## PCLO – Protein piccolo in Macaca mulatta [F7HKA9]

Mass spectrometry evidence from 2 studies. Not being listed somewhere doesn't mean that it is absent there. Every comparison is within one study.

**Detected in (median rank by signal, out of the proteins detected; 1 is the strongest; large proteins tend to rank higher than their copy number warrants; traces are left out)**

thyroid gland; #84 of 5000 (1 study)
frontal pole; #1200 of 6000 (1 study)
superior temporal gyrus; #1300 of 6000 (1 study)
supramarginal gyrus; #1300 of 6200 (1 study)
hypothalamus; #2400 of 6100 (1 study)

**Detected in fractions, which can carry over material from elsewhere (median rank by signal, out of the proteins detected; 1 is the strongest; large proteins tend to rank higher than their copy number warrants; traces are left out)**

prefrontal cortex, heat-stable fraction; #53 of 1200 (1 study)